Protein content of human MDA-MB-231 breast cancer cells in normoxic culture (rows 1–278 of 2784)

MDA-MB-231 is a widely used triple-negative breast cancer cell line, lacking estrogen, progesterone and HER2 receptors. Here, cells were allowed to attach in vesicle-depleted serum at normal culture oxygen (about 20%), then given a PBS mock treatment for a further 24 h before whole-cell lysis. These cells served as the untreated normoxic control in a study of how small vesicles released by hypoxic cells affect invasion.

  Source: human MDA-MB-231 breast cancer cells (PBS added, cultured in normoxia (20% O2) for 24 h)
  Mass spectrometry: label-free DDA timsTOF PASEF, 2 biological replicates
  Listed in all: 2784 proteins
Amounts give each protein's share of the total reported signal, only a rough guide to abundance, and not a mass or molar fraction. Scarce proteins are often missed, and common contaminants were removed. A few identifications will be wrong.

| gene | share (%) |
| --- | --- |
| VIM | 5 |
| ACTB | 5 |
| H4C1 | 2.8 |
| HSP90AB1 | 2.6 |
| H3C15/H3-3A/H3C1/… | 2.5 |
| ENO1 | 1.8 |
| HSPA8 | 1.6 |
| PLEC | 1.3 |
| H2AC20 | 1.3 |
| ANXA2/ANXA2P2 | 1.3 |
| GAPDH | 1.3 |
| PPIA | 1.1 |
| H1-4/H1-3 | 1 |
| MSN | 0.97 |
| PGK1 | 0.86 |
| EEF1A1/EEF1A1P5 | 0.81 |
| ALDOA | 0.78 |
| CFL1 | 0.77 |
| TPI1 | 0.74 |
| PFN1 | 0.73 |
| HSPA5 | 0.68 |
| PKM | 0.65 |
| HSP90AA1 | 0.64 |
| NCL | 0.64 |
| LDHA | 0.59 |
| ANXA1 | 0.55 |
| LMNA | 0.51 |
| TUBA1C | 0.49 |
| HNRNPU | 0.48 |
| FLNB | 0.46 |
| NPM1 | 0.46 |
| EEF1G | 0.46 |
| PTMA | 0.45 |
| RPS27A/UBA52/UBB/… | 0.43 |
| LDHB | 0.42 |
| FLNA | 0.39 |
| HNRNPA1/HNRNPA1L2/HNRNPA1L3 | 0.39 |
| ACTN4 | 0.36 |
| ANXA6 | 0.36 |
| YWHAZ | 0.36 |
| RACK1 | 0.35 |
| RAN | 0.35 |
| CLTC | 0.34 |
| TUBB4B | 0.34 |
| HNRNPA2B1 | 0.33 |
| NME2/NME2P1 | 0.33 |
| HSPE1 | 0.33 |
| HMGA1 | 0.31 |
| AHCY | 0.3 |
| TMSB4X | 0.3 |
| SLC25A5 | 0.3 |
| CALR | 0.29 |
| RPL3 | 0.29 |
| PARP1 | 0.27 |
| RPS8 | 0.27 |
| PRDX1 | 0.27 |
| SLC25A3 | 0.26 |
| MYH9 | 0.26 |
| TKT | 0.26 |
| YWHAE | 0.26 |
| ATP1A1 | 0.25 |
| HSPA9 | 0.25 |
| HSP90B1 | 0.25 |
| PGAM1 | 0.25 |
| PDIA3 | 0.25 |
| EEF1D | 0.25 |
| RPL6 | 0.25 |
| FASN | 0.25 |
| RPL7 | 0.25 |
| RPL18 | 0.24 |
| VDAC1 | 0.24 |
| RPS4X | 0.24 |
| LMNB1 | 0.24 |
| RPS9 | 0.24 |
| RPS11 | 0.23 |
| ANXA5 | 0.23 |
| AHNAK | 0.23 |
| S100A6 | 0.22 |
| HSPD1 | 0.22 |
| SET/SETSIP | 0.22 |
| ATIC | 0.22 |
| RPL7A | 0.22 |
| MDH2 | 0.21 |
| EEF2 | 0.21 |
| VDAC2 | 0.21 |
| LGALS1 | 0.21 |
| HSPH1 | 0.21 |
| GDI2 | 0.21 |
| TPM4 | 0.2 |
| RPL8 | 0.2 |
| RPS3A | 0.2 |
| RPL15 | 0.19 |
| DYNC1H1 | 0.19 |
| RPL18A | 0.19 |
| CKAP4 | 0.19 |
| RPL13 | 0.19 |
| PABPC1/PABPC3 | 0.19 |
| RPS16 | 0.19 |
| XRCC6 | 0.19 |
| HNRNPC/HNRNPCL4/HNRNPCL1/… | 0.19 |
| CLIC1 | 0.18 |
| RPL5 | 0.18 |
| HMGB1/HMGB1P1 | 0.18 |
| MDH1 | 0.18 |
| WDR1 | 0.18 |
| ATP5F1A | 0.18 |
| H1-2 | 0.18 |
| RPL4 | 0.17 |
| EZR | 0.17 |
| HNRNPD | 0.17 |
| DHX9 | 0.17 |
| TMSB10 | 0.17 |
| TUBB | 0.16 |
| DDX21 | 0.16 |
| RPS3 | 0.16 |
| H3-7 | 0.16 |
| PHB1 | 0.15 |
| GANAB | 0.15 |
| DDX5 | 0.15 |
| TCP1 | 0.15 |
| MYOF | 0.15 |
| RPL27 | 0.15 |
| RBMX | 0.15 |
| RPS18 | 0.15 |
| NONO | 0.15 |
| XRCC5 | 0.15 |
| RPL13A | 0.15 |
| PHB2 | 0.15 |
| HNRNPK | 0.14 |
| P4HB | 0.14 |
| RPSA | 0.14 |
| SYNCRIP | 0.14 |
| VCP | 0.14 |
| RPL22 | 0.14 |
| FSCN1 | 0.14 |
| SPTAN1 | 0.14 |
| RPL14 | 0.14 |
| TALDO1 | 0.14 |
| PRKCSH | 0.14 |
| EEF1B2 | 0.14 |
| TFRC | 0.13 |
| PPIB | 0.13 |
| HSPA4 | 0.13 |
| ACTN1 | 0.13 |
| HNRNPA3 | 0.13 |
| MACROH2A1 | 0.13 |
| RPS20 | 0.13 |
| RPL30 | 0.13 |
| RPL29 | 0.13 |
| RPS14 | 0.13 |
| SUPT16H | 0.12 |
| RPL12 | 0.12 |
| TXN | 0.12 |
| PSMA6 | 0.12 |
| RPL31 | 0.12 |
| HSPA6 | 0.12 |
| ATP5F1B | 0.12 |
| RPS6 | 0.12 |
| ARHGDIA | 0.12 |
| ILF3 | 0.12 |
| RPS23 | 0.12 |
| SFPQ | 0.12 |
| CCT8 | 0.12 |
| LMNB2 | 0.12 |
| PRDX6 | 0.12 |
| FLNC | 0.11 |
| PEBP1 | 0.11 |
| HNRNPH1 | 0.11 |
| RPL28 | 0.11 |
| SPTBN1 | 0.11 |
| RPS2 | 0.11 |
| PRKDC | 0.11 |
| ACLY | 0.11 |
| CANX | 0.11 |
| PTBP1 | 0.11 |
| GSTP1 | 0.11 |
| TBCA | 0.11 |
| SRSF1 | 0.11 |
| PDIA4 | 0.11 |
| MIF | 0.11 |
| RPL10A | 0.11 |
| RPL26 | 0.1 |
| EIF2S3/EIF2S3B | 0.1 |
| GLUD1/GLUD2 | 0.1 |
| RPL34 | 0.1 |
| HNRNPL | 0.1 |
| EIF4A3 | 0.1 |
| ALDH9A1 | 0.1 |
| ITGB1 | 0.1 |
| ATP2A2 | 0.1 |
| TARS1 | 0.1 |
| STIP1 | 0.1 |
| RPS13 | 0.099 |
| LRPPRC | 0.098 |
| GSTO1 | 0.097 |
| HNRNPM | 0.096 |
| RPLP0/RPLP0P6 | 0.096 |
| IMPDH2 | 0.095 |
| SFN | 0.094 |
| TMPO | 0.094 |
| YWHAB | 0.093 |
| KRT18 | 0.093 |
| RPL19 | 0.093 |
| SUMO2 | 0.091 |
| COX5B | 0.09 |
| GOT2 | 0.09 |
| RPL11 | 0.09 |
| PARK7 | 0.089 |
| IMMT | 0.089 |
| TXNDC5 | 0.089 |
| RPS7 | 0.088 |
| RPL35A | 0.087 |
| RHOA | 0.087 |
| RPL23A | 0.087 |
| SHMT2 | 0.087 |
| SSRP1 | 0.087 |
| CD44 | 0.087 |
| PCNA | 0.086 |
| ERP29 | 0.086 |
| SLC3A2 | 0.086 |
| RAB11B/RAB11A | 0.086 |
| CAD | 0.086 |
| TOP2A | 0.085 |
| S100A10 | 0.084 |
| RPN1 | 0.084 |
| YBX1 | 0.084 |
| HNRNPDL | 0.084 |
| MATR3 | 0.084 |
| APMAP | 0.083 |
| PGD | 0.083 |
| ELAVL1 | 0.082 |
| KPNB1 | 0.082 |
| AKR1B1 | 0.082 |
| EIF5A/EIF5A2/EIF5AL1 | 0.081 |
| CCT3 | 0.081 |
| SF3B3 | 0.078 |
| YWHAQ | 0.078 |
| RPL21 | 0.078 |
| H2AZ2/H2AZ1 | 0.078 |
| EIF6 | 0.078 |
| CAP1 | 0.077 |
| MAT2A | 0.076 |
| PRDX2 | 0.076 |
| RPL17 | 0.075 |
| SLC25A6 | 0.075 |
| KRT8 | 0.074 |
| CCT4 | 0.074 |
| ERH | 0.074 |
| KHSRP | 0.074 |
| RPS5 | 0.074 |
| SARS1 | 0.073 |
| RPS15A | 0.073 |
| ILF2 | 0.073 |
| MYL6 | 0.073 |
| ITGA2 | 0.073 |
| RALY | 0.073 |
| VCL | 0.072 |
| DDOST | 0.072 |
| CCT5 | 0.071 |
| PDIA6 | 0.071 |
| SRSF3 | 0.07 |
| EIF3I | 0.07 |
| LTA4H | 0.07 |
| KTN1 | 0.069 |
| EIF4A1 | 0.068 |
| DDB1 | 0.067 |
| TOP1 | 0.067 |
| RAC2 | 0.067 |
| RPL35 | 0.067 |
| RPL10 | 0.067 |
| PSMB5 | 0.067 |
| SFXN1 | 0.066 |
| CORO1C | 0.066 |
| SRSF6 | 0.066 |
| PPA1 | 0.066 |
| CSTB | 0.065 |
| PYGB | 0.065 |
| ANXA3 | 0.065 |

Vimentin shares the top of the list with cytoplasmic actin, fitting the mesenchymal character of this line. Glycolytic enzymes (ENO1, GAPDH, PGK1, ALDOA, TPI1, PKM, LDHA) and core histones are also among the most abundant proteins.